## SM 41:4;O2

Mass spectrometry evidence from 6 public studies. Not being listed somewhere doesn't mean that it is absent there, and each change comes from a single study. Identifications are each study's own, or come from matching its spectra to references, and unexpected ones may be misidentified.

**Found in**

- superior frontal white matter (Homo sapiens); 1 study
- superior parietal grey matter (Homo sapiens); 1 study
- superior parietal white matter (Homo sapiens); 1 study
- blood serum (Homo sapiens); 1 study
- MIA PaCa-2 cells (Homo sapiens); 1 study
- feces (Mus musculus); 1 study
- bone marrow-derived macrophages (Mus musculus); 1 study
- liver (Mus musculus); 1 study
- brain (Mus musculus); 1 study

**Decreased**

- bone marrow-derived macrophages from mice | LPS plus IFNγ vs untreated | 2.3× (n=4)